Shoulder backfat proteome of Ningxiang barrows at 240 versus 60 days of age (1 to 288 of 576)

Ningxiang is an indigenous Chinese breed known for heavy fat deposition and slow growth. Subcutaneous backfat was taken at slaughter from castrated males (barrows) at the thickest point over the shoulder, between the third and fourth ribs, at 240 and at 60 days of age. The animals were raised under the same management, and all samples were quantified together in one isobaric-tag (TMT) experiment.

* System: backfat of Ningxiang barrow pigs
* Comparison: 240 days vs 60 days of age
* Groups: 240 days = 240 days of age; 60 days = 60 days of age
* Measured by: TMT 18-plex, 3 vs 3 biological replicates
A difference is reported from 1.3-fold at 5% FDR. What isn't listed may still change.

Of 5900 proteins compared, 311 were higher and 265 lower in “240 days” than in “60 days”.

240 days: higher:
A0A8D0KJJ7 (Uncharacterized protein): 7.6-fold, q=0.009; A0A4X1T429 (Ig-like domain-containing protein): 6.1-fold, q=0.01; A0A8D0W8J3 (Aldehyde dehydrogenase family 3 member A2): 5.5-fold, q=0.03; A0A8D0ITB3 (Uncharacterized protein): 4.8-fold, q=0.02; HACL1 (2-hydroxyacyl-CoA lyase 1): 4.8-fold, q=0.006; A0A8D0VXC1 (Ig-like domain-containing protein): 4.7-fold, q=0.006; A0A8D0N618 (Ig-like domain-containing protein): 4.2-fold, q=0.004; A0A8D1T8J4 (Nidogen-1): 4.1-fold, q=0.01; A0A8D0Z6J3 (Myelin proteolipid protein): 3.9-fold, q=0.02; A0A8D1MWX4 (Acyl-CoA-binding protein): 3.8-fold, q=0.002; A0A8D0YGJ0 (Fatty acid-binding protein, liver): 3.7-fold, q=0.02; LETM1 (Leucine zipper-EF-hand-containing transmembrane protein 1): 3.3-fold, q=0.007; LOC110258651 (Protegrin 3): 3.3-fold, q=0.02; CLMP (CXADR like membrane protein): 3.2-fold, q=0.01; A0A8D1Z112 (EF-hand domain-containing protein): 3.1-fold, q=0.01.
A0A4X1SR94 (Ig-like domain-containing protein): 3-fold, q=0.02; CRP (C-reactive protein): 2.8-fold, q=0.008; A0A4X1UWA9 (Ig-like domain-containing protein): 2.8-fold, q=0.01; A0A8D0VTD4 (Laminin subunit alpha-4): 2.7-fold, q=0.008; AGMAT (Agmatinase): 2.7-fold, q=0.04; A0A8D0YX64 (Ig-like domain-containing protein): 2.7-fold, q=0.004; A0A8D0YXQ0 (Ig-like domain-containing protein): 2.7-fold, q=0.01; A0A8D0TBV9 (Fatty acid-binding protein, liver): 2.6-fold, q=0.03; A0A8D0RDE7 (Uncharacterized protein): 2.6-fold, q=0.01; SAA2 (Serum amyloid A protein): 2.6-fold, q=0.004; A0A4X1SJW0 (Ig-like domain-containing protein): 2.5-fold, q=0.008; A0A075B7I6 (Ig-like domain-containing protein): 2.5-fold, q=0.01; CA1 (Carbonic anhydrase): 2.5-fold, q=0.03; ALDOB (Fructose-bisphosphate aldolase): 2.4-fold, q=0.02; S100A9 (S100 calcium binding protein A9): 2.4-fold, q=0.03.
A0A8D1ZG26 (Ig-like domain-containing protein): 2.4-fold, q=0.01; A0A4X1VGJ5 (Gamma-synuclein): 2.4-fold, q=0.01; PLE-C4 (Carboxylic ester hydrolase): 2.4-fold, q=0.006; CRYAB (Alpha-crystallin B chain): 2.4-fold, q=0.006; HP (Haptoglobin): 2.4-fold, q=0.04; LOC100512795 (alcohol dehydrogenase): 2.3-fold, q=0.03; IGHG5-1 (IgG heavy chian constant region): 2.3-fold, q=0.01; GPM6B (Glycoprotein M6B): 2.3-fold, q=0.02; A0A287BDV3 (Ig-like domain-containing protein): 2.3-fold, q=0.02; A0A4X1V7Z1 (Ig-like domain-containing protein): 2.3-fold, q=0.02; CCS (Copper chaperone for superoxide dismutase): 2.2-fold, q=0.02; Q1KLB4 (Putative aldo-keto reductase family 1 member C1): 2.2-fold, q=0.01; AHSP (Alpha-hemoglobin-stabilizing protein): 2.2-fold, q=0.01; S100A1 (Protein S100): 2.2-fold, q=0.04; A0A480NXF6 (Pantetheinase): 2.2-fold, q=0.04.
A0A8D0SB03 (Ig mu chain C region): 2.1-fold, q=0.02; A0A8D1DF51 (V-SNARE coiled-coil homology domain-containing protein): 2.1-fold, q=0.008; HPD (4-hydroxyphenylpyruvate dioxygenase): 2.1-fold, q=0.02; A0A8D2C125 (SRCR domain-containing protein): 2.1-fold, q=0.02; LOC396684 (SERPIN domain-containing protein): 2.1-fold, q=0.03; F9 (Christmas factor): 2-fold, q=0.006; SORBS1 (Sorbin and SH3 domain containing 1): 2-fold, q=0.04; A0A8D0PFM2 (Leucyl-cystinyl aminopeptidase): 2-fold, q=0.04; SUGT1 (Uncharacterized protein): 2-fold, q=0.02; A0A8D0ZL62 (Ig-like domain-containing protein): 1.9-fold, q=0.02; FMO3 (Dimethylaniline monooxygenase): 1.9-fold, q=0.01; UPB1 (Beta-ureidopropionase): 1.9-fold, q=0.02; SDR16C5 (Uncharacterized protein): 1.9-fold, q=0.01; A0A8D0QA78 (Serpin domain-containing protein): 1.9-fold, q=0.02; AKR1D1 (3-oxo-5-beta-steroid 4-dehydrogenase isoform 1): 1.9-fold, q=0.02.
TRARG1 (Trafficking regulator of GLUT4 (SLC2A4) 1): 1.9-fold, q=0.01; A0A4X1T5A0 (Glucose-6-phosphate 1-dehydrogenase): 1.9-fold, q=0.006; A0A8D1ILY2 (Ankyrin-1): 1.9-fold, q=0.02; LOC110259958 (Hemoglobin subunit alpha-like): 1.9-fold, q=0.02; A0A8D0KB28 (Uncharacterized protein): 1.9-fold, q=0.04; A0A8D0PGG6 (Serpin domain-containing protein): 1.8-fold, q=0.03; A0A287B626 (Uncharacterized protein): 1.8-fold, q=0.01; CCDC9B (Coiled-coil domain containing 9B): 1.8-fold, q=0.04; EPB42 (TGc domain-containing protein): 1.8-fold, q=0.02; A0A4X1VC64 (Superoxide dismutase): 1.8-fold, q=0.01; MAL2 (MAL2 proteolipid protein): 1.8-fold, q=0.01; ATOX1 (HMA domain-containing protein): 1.8-fold, q=0.02; HBB (Hemoglobin subunit beta): 1.8-fold, q=0.02; GNG7 (Guanine nucleotide-binding protein subunit gamma): 1.8-fold, q=0.01; FBXO30 (Protein-tyrosine-phosphatase): 1.8-fold, q=0.007.
A0A4X1VKF2 (Lipoprotein lipase): 1.8-fold, q=0.009; RAB3D (RAB3D, member RAS oncogene family): 1.8-fold, q=0.01; LOC110259328 (Docosahexaenoic acid omega-hydroxylase CYP4F3-like): 1.8-fold, q=0.02; LOC106504547 (SERPIN domain-containing protein): 1.8-fold, q=0.03; HTRA4 (HtrA serine peptidase 4): 1.7-fold, q=0.03; RALA (Small monomeric GTPase): 1.7-fold, q=0.004; SYPL1 (MARVEL domain-containing protein): 1.7-fold, q=0.02; UCHL1 (Ubiquitin carboxyl-terminal hydrolase isozyme L1): 1.7-fold, q=0.02; LOC100515788 (Globin domain-containing protein): 1.7-fold, q=0.03; CREG1 (Cellular repressor of E1A stimulated genes 1): 1.7-fold, q=0.01; HSPA2 (Heat shock protein 70-2): 1.7-fold, q=0.03; BCL2L2-PABPN1 (BCL2L2-PABPN1 protein): 1.7-fold, q=0.04; CD59 (CD59 glycoprotein): 1.7-fold, q=0.02; EBP (Emopamil binding protein (Sterol isomerase)): 1.7-fold, q=0.04; CDS2 (Phosphatidate cytidylyltransferase): 1.7-fold, q=0.004.
LOC100622246 (Carbonyl reductase (NADPH)): 1.7-fold, q=0.02; CA2 (Carbonic anhydrase): 1.7-fold, q=0.008; S100A10 (Calpactin I light chain): 1.7-fold, q=0.02; A0A8D0I9C0 (Uncharacterized protein): 1.7-fold, q=0.02; APLE (Carboxylic ester hydrolase): 1.7-fold, q=0.02; A0A8D0TTS1 (Selenoprotein W): 1.7-fold, q=0.01; ALDH1A1 (Aldehyde dehydrogenase 1 family member A1): 1.7-fold, q=0.01; ASS1 (Argininosuccinate synthase): 1.7-fold, q=0.05; A0A8D0ING3 (Uncharacterized protein): 1.7-fold, q=0.01; CKB (Creatine kinase B-type): 1.7-fold, q=0.04; A0A8D0N740 (Ig-like domain-containing protein): 1.7-fold, q=0.01; PTDSS2 (L-serine-phosphatidylethanolamine phosphatidyltransferase): 1.7-fold, q=0.007; TLN2 (Talin 2): 1.7-fold, q=0.01; HSPA12A (Heat shock protein family A (Hsp70) member 12A): 1.7-fold, q=0.02; NQO1 (NAD(P)H quinone dehydrogenase 1): 1.7-fold, q=0.02.
TTC7B (Tetratricopeptide repeat domain 7B): 1.6-fold, q=0.007; TINAGL1 (Tubulointerstitial nephritis antigen like 1): 1.6-fold, q=0.008; PNPO (Pyridoxal 5'-phosphate synthase): 1.6-fold, q=0.01; EHD2 (EH domain containing 2): 1.6-fold, q=0.02; ARG1 (Arginase-1): 1.6-fold, q=0.04; HPCAL1 (Hippocalcin-like protein 1): 1.6-fold, q=0.006; A0A8D1ZXX8 (Collagen alpha-5(VI) chain): 1.6-fold, q=0.05; A0A4X1ULA3 (HIT domain-containing protein): 1.6-fold, q=0.01; A0A8D0INF3 (Uncharacterized protein): 1.6-fold, q=0.01; RHOQ (Ras homolog family member Q): 1.6-fold, q=0.04; SLC4A1 (Solute carrier family 4 member 1 (Diego blood group)): 1.6-fold, q=0.03; TM4SF1 (Transmembrane 4 L six family member 1): 1.6-fold, q=0.02; A0A8D1BK50 (SH3 domain-containing protein): 1.6-fold, q=0.01; CALM2 (Calmodulin 1): 1.6-fold, q=0.01; ALDH1A2 (Aldehyde dehydrogenase 1 family member A2): 1.6-fold, q=0.02.
APN (Aminopeptidase): 1.6-fold, q=0.04; A0A8D0MCC7 (Terpene cyclase/mutase family member): 1.6-fold, q=0.01; STBD1 (Starch-binding domain-containing protein 1): 1.6-fold, q=0.03; IGHG (IgG heavy chain): 1.6-fold, q=0.03; A0A8D0N4K9 (Laminin subunit beta-1): 1.6-fold, q=0.01; DDAH2 (Dimethylargininase): 1.6-fold, q=0.02; ITGB1 (Integrin beta): 1.6-fold, q=0.02; CPS1 (Carbamoyl-phosphate synthase 1): 1.6-fold, q=0.05; CLDN5 (Claudin): 1.6-fold, q=0.03; A0A8D0YI24 (Heat shock protein beta-1): 1.6-fold, q=0.02; DDAH1 (Dimethylarginine dimethylaminohydrolase 1): 1.6-fold, q=0.008; RRAS (RAS related): 1.6-fold, q=0.007; BCAM (Basal cell adhesion molecule (Lutheran blood group)): 1.6-fold, q=0.008; CD63 (Uncharacterized protein): 1.6-fold, q=0.01; A0A4X1SG15 (SERPIN domain-containing protein): 1.6-fold, q=0.03.
A0A8D0LFG7 (Uncharacterized protein): 1.6-fold, q=0.007; VAMP3 (Vesicle associated membrane protein 3): 1.6-fold, q=0.006; NTN1 (Netrin-1): 1.5-fold, q=0.008; TSPAN15 (Tetraspanin-15): 1.5-fold, q=0.01; A0A4X1T6T0 (Protein 4.1): 1.5-fold, q=0.02; A0A4X1VYT5 (Ferritin): 1.5-fold, q=0.02; MIEN1 (Migration and invasion enhancer 1): 1.5-fold, q=0.006; A0A8D0Q824 (Ladinin-1): 1.5-fold, q=0.01; TMEM109 (Transmembrane protein 109): 1.5-fold, q=0.006.

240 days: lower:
A0A481C6M6 (3-ketoacyl-CoA thiolase, peroxisomal isoform a): 13-fold, q=0.01; A0A8D1T6C0 (Starch-binding domain-containing protein 1): 12-fold, q=0.008; A0A8D1KX22 (Plasminogen): 6.8-fold, q=0.01; A0A8D0WI39 (Hydroxyacid-oxoacid transhydrogenase, mitochondrial): 3.6-fold, q=0.01; A0A8D1G657 (Procollagen C-endopeptidase enhancer 1): 3.5-fold, q=0.006; A0A8D0I783 (Uncharacterized protein): 3.4-fold, q=0.008; A0A8D1NIW7 (Uncharacterized protein): 3.4-fold, q=0.008; Q29320 (Lactate dehydrogenase-B): 3.4-fold, q=0.004; PCK1 (Phosphoenolpyruvate carboxykinase (GTP)): 3.3-fold, q=0.006; A0A8D0WMV5 (ACOT2 thioesterase): 2.8-fold, q=0.02; A0A8D0ST59 (Fibronectin type-III domain-containing protein): 2.7-fold, q=0.04; A0A480YMY1 (Peptidylprolyl isomerase): 2.6-fold, q=0.01; A0A8D0P3H2 (Acyl-coenzyme A oxidase): 2.6-fold, q=0.01; COL2A1 (Collagen type II alpha 1 chain): 2.5-fold, q=0.03; A0A8D0NNW4 (Plasminogen): 2.4-fold, q=0.01; A0A480NQ58 (Cellular retinoic acid-binding protein 1): 2.4-fold, q=0.03; RCN3 (Reticulocalbin 3): 2.4-fold, q=0.006; A0A8D0RM00 (procollagen-proline 3-dioxygenase): 2.3-fold, q=0.004; A0A8D1ZIW9 (E3 ubiquitin-protein ligase RNF135): 2.3-fold, q=0.04; MX1 (Interferon-induced GTP-binding protein Mx1): 2.3-fold, q=0.01; A0A8D0QMV3 (Glutathione peroxidase): 2.2-fold, q=0.007; TUBA8 (Tubulin alpha chain): 2.1-fold, q=0.008.
A0A480MHV6 (Pyrroline-5-carboxylate reductase): 2.1-fold, q=0.006; MAGED1 (Melanoma-associated antigen D1): 2.1-fold, q=0.006; SLC39A7 (Zinc transporter SLC39A7): 2-fold, q=0.008; A0A8D1DKH8 (Acetyl-CoA acetyltransferase, cytosolic): 2-fold, q=0.01; THBS4 (Thrombospondin 4): 2-fold, q=0.02; A0A4X1VK11 (Ecto-5'-nucleotidase): 2-fold, q=0.01; FKBP9 (Uncharacterized protein): 1.9-fold, q=0.006; A0A480U2E1 (Collagen-binding protein): 1.9-fold, q=0.007; RBM3 (RRM domain-containing protein): 1.9-fold, q=0.03; A0A8D0TP17 (Uncharacterized protein): 1.9-fold, q=0.02; METAP1D (Methionyl aminopeptidase type 1D, mitochondrial): 1.8-fold, q=0.04; LOC595122 (Histone H1.3-like protein): 1.8-fold, q=0.02; A0A8D1BB24 (A-kinase anchor protein 17A): 1.8-fold, q=0.01; A0A8D1IQ46 (Galectin-3-binding protein): 1.8-fold, q=0.04; A0A8D0HL93 (Uncharacterized protein): 1.8-fold, q=0.006; PBLD (Phenazine biosynthesis like protein domain containing): 1.8-fold, q=0.03; A0A8D0HXA5 (Uncharacterized protein): 1.8-fold, q=0.007; SEC24D (Uncharacterized protein): 1.8-fold, q=0.008; PHGDH (D-3-phosphoglycerate dehydrogenase): 1.8-fold, q=0.006; P4HA1 (Procollagen-proline 4-dioxygenase): 1.7-fold, q=0.05; P4HA2 (Procollagen-proline 4-dioxygenase): 1.7-fold, q=0.04; MMRN1 (Multimerin 1): 1.7-fold, q=0.02.
A0A8D2BZ64 (Adenylate kinase isoenzyme 5): 1.7-fold, q=0.03; UGP2 (UTP--glucose-1-phosphate uridylyltransferase): 1.7-fold, q=0.01; OMD (Osteomodulin): 1.7-fold, q=0.01; PPIH (PPIase cyclophilin-type domain-containing protein): 1.7-fold, q=0.05; DDX3X (RNA helicase): 1.7-fold, q=0.01; LGALS9 (Galectin): 1.7-fold, q=0.02; FMOD (Fibromodulin): 1.7-fold, q=0.03; A0A4X1UFY5 (Peptidylprolyl isomerase): 1.7-fold, q=0.03; SERHL2 (AB hydrolase-1 domain-containing protein): 1.7-fold, q=0.05; P3H1 (Procollagen-proline 3-dioxygenase): 1.7-fold, q=0.004; A0A8D1BRN5 (Angiopoietin-related protein 4 ANGPTL4 N-terminal chain ANGPTL4 C-terminal chain): 1.7-fold, q=0.04; COL1A2 (Fibrillar collagen NC1 domain-containing protein): 1.6-fold, q=0.03; NUCB2 (Uncharacterized protein): 1.6-fold, q=0.02; A0A8D0IKU7 (Uncharacterized protein): 1.6-fold, q=0.01; ACADVL (Acyl-CoA dehydrogenase very long chain): 1.6-fold, q=0.007; B4GALT4 (Beta-1,4-galactosyltransferase 4): 1.6-fold, q=0.01; A0A481CEW4 (Protein phosphatase 1 regulatory subunit 1A): 1.6-fold, q=0.01; LTA4H (Uncharacterized protein): 1.6-fold, q=0.04; COL1A1 (Collagen type I alpha 1 chain): 1.6-fold, q=0.04; CRAT (Carnitine O-acetyltransferase): 1.6-fold, q=0.05; GTPBP10 (GTP-binding protein 10): 1.6-fold, q=0.02; GORAB (RAB6-interacting golgin): 1.6-fold, q=0.02.
A0A480TZF6 (C-type mannose receptor 2): 1.6-fold, q=0.006; GLT8D1 (Glycosyltransferase 8 domain-containing protein 1): 1.6-fold, q=0.02; PPA2 (Inorganic diphosphatase): 1.6-fold, q=0.03; HMGB3 (High mobility group box 3): 1.6-fold, q=0.008; IKBIP (IKBKB interacting protein): 1.6-fold, q=0.01; SELPLG (Uncharacterized protein): 1.6-fold, q=0.01; A0A8D1DXL5 (Apolipoprotein A-IV): 1.6-fold, q=0.03; PTN (Pleiotrophin): 1.6-fold, q=0.02; A0A8D1V666 (Methenyltetrahydrofolate cyclohydrolase): 1.6-fold, q=0.006; A0A8D1D011 (Protein PRRC1): 1.6-fold, q=0.008; RIG-I (RNA helicase): 1.6-fold, q=0.01; A0A8D0RNV9 (Peptidyl-prolyl cis-trans isomerase): 1.6-fold, q=0.007; A0A8D0NPK4 (Trimethyllysine dioxygenase, mitochondrial): 1.6-fold, q=0.01; CRTAP (Uncharacterized protein): 1.6-fold, q=0.006; COL3A1 (Uncharacterized protein): 1.5-fold, q=0.01; A0A8D0PMD8 (Amino acid transporter transmembrane domain-containing protein): 1.5-fold, q=0.01; GNPNAT1 (Glucosamine 6-phosphate N-acetyltransferase): 1.5-fold, q=0.02; BCHE (Carboxylic ester hydrolase): 1.5-fold, q=0.02; COL16A1 (Collagen type XVI alpha 1 chain): 1.5-fold, q=0.04; P3H4 (Uncharacterized protein): 1.5-fold, q=0.009; SGK2 (Serum/glucocorticoid regulated kinase 2): 1.5-fold, q=0.02; HDLBP (Vigilin): 1.5-fold, q=0.007.
A0A480QWI4 (Histone H1.4): 1.5-fold, q=0.05; HNMT (Histamine N-methyltransferase): 1.5-fold, q=0.008; ACSS3 (Acyl-CoA synthetase short-chain family member 3, mitochondrial): 1.5-fold, q=0.01; A0A8D1ALN5 (Uncharacterized protein): 1.5-fold, q=0.03; A0A4X1SJF4 (Ribosomal protein L36a like): 1.5-fold, q=0.03; A0A8D1UC65 (H15 domain-containing protein): 1.5-fold, q=0.02; A0A8D0ZBJ9 (Hydroxysteroid dehydrogenase-like protein 2): 1.5-fold, q=0.01; SSR4 (Translocon-associated protein subunit delta): 1.5-fold, q=0.007; GOLIM4 (Golgi integral membrane protein 4): 1.5-fold, q=0.006; BTAF1 (Uncharacterized protein): 1.5-fold, q=0.01; THOC5 (THO complex 5): 1.5-fold, q=0.008; INTS7 (Integrator complex subunit 7): 1.5-fold, q=0.04; GLG1 (Golgi glycoprotein 1): 1.5-fold, q=0.006; CKAP4 (Uncharacterized protein): 1.5-fold, q=0.02; PSTPIP1 (Proline-serine-threonine phosphatase interacting protein 1): 1.5-fold, q=0.04; A0A8D0U0K6 (Globin domain-containing protein): 1.5-fold, q=0.03; A0A287BKF7 (Histone domain-containing protein): 1.5-fold, q=0.03; RPL35 (60S ribosomal protein L35): 1.5-fold, q=0.007; RPL29 (60S ribosomal protein L29): 1.5-fold, q=0.02; LACTB2 (Beta-lactamase-like protein 2): 1.5-fold, q=0.03; H1-0 (Histone H1.0): 1.5-fold, q=0.04; A0A4X1UBF8 (Glyco_hydro_35 domain-containing protein): 1.5-fold, q=0.02.
DCLK1 (Uncharacterized protein): 1.5-fold, q=0.01; A0A8D0PPV8 (Serpin family F member 1): 1.5-fold, q=0.04; DIPK2A (PIP49_C domain-containing protein): 1.5-fold, q=0.02; USP48 (Ubiquitinyl hydrolase 1): 1.5-fold, q=0.04; SSR3 (Signal sequence receptor subunit gamma): 1.5-fold, q=0.007; SPATS2L (Uncharacterized protein): 1.5-fold, q=0.007; A0A8D0JRW2 (Uncharacterized protein): 1.5-fold, q=0.01; RPL7 (Uncharacterized protein): 1.5-fold, q=0.01; VASN (Vasorin): 1.5-fold, q=0.03; A0A8D0R8U4 (Uncharacterized protein): 1.5-fold, q=0.03; A0A8D0LUN3 (Electron transfer flavoprotein subunit alpha): 1.5-fold, q=0.03; A0A480ETI4 (N-acetylmuramoyl-L-alanine amidase isoform X1): 1.5-fold, q=0.05; ARHGEF1 (Rho guanine nucleotide exchange factor 1): 1.5-fold, q=0.02; RPL31 (Large ribosomal subunit protein eL31): 1.5-fold, q=0.01; MICU1 (Mitochondrial calcium uptake 1): 1.4-fold, q=0.02; A0A480TWZ2 (mRNA decay activator protein ZFP36L1 isoform 2): 1.4-fold, q=0.01; HADHB (Uncharacterized protein): 1.4-fold, q=0.02; A0A8D2C5D5 (Selenoprotein M): 1.4-fold, q=0.01; A0A8D0JF27 (Uncharacterized protein): 1.4-fold, q=0.03; RPL4 (Large ribosomal subunit protein uL4): 1.4-fold, q=0.01; A0A480TL82 (Collagen alpha-2(V) chain): 1.4-fold, q=0.02; EDEM3 (alpha-1,2-Mannosidase): 1.4-fold, q=0.01.
MAN2A1 (Alpha-mannosidase): 1.4-fold, q=0.008; A0A8D0R159 (Zinc finger CCCH domain-containing protein 4): 1.4-fold, q=0.008; THRSP (Uncharacterized protein): 1.4-fold, q=0.03; IDH2 (Isocitrate dehydrogenase): 1.4-fold, q=0.009; RPL6 (Large ribosomal subunit protein eL6): 1.4-fold, q=0.006; ACSF2 (Medium-chain acyl-CoA ligase ACSF2, mitochondrial): 1.4-fold, q=0.02; A0A8D0PD27 (Phospholipid/glycerol acyltransferase domain-containing protein): 1.4-fold, q=0.008; HNRNPDL (Uncharacterized protein): 1.4-fold, q=0.006; A0A8D1P8C7 (carnitine O-palmitoyltransferase): 1.4-fold, q=0.01; ELN (Elastin): 1.4-fold, q=0.04; SPARC (SPARC): 1.4-fold, q=0.008; CHTOP (Chromatin target of PRMT1): 1.4-fold, q=0.007.

Many of the proteins higher at 240 days are immunoglobulin-like chains, together with the acute-phase proteins C-reactive protein and serum amyloid A and the antimicrobial peptide protegrin 3, which fits immune maturation of the tissue with age. Proteins lower at 240 days include the gluconeogenic and glyceroneogenic enzyme PCK1, lactate dehydrogenase B and several collagen-processing proteins (procollagen C-endopeptidase enhancer, collagen II, a prolyl 3-hydroxylase). The red-cell proteins carbonic anhydrase 1 and ankyrin-1 are also higher at 240 days, so part of the difference may reflect blood content of the tissue.